glutaminase (CTHT_0037180), Chaetomium thermophilum

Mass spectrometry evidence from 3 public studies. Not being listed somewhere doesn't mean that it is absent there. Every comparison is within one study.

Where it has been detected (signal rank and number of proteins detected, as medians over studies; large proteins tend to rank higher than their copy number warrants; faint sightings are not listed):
- cultured cells | #100 of 5000 (1 study)
- mycelium | #1400 of 3700 (1 study)

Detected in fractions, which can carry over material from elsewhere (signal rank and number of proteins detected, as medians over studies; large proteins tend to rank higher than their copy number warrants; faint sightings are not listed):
- cultured cells, high-molecular-weight SEC fractions | #390 of 3000 (1 study)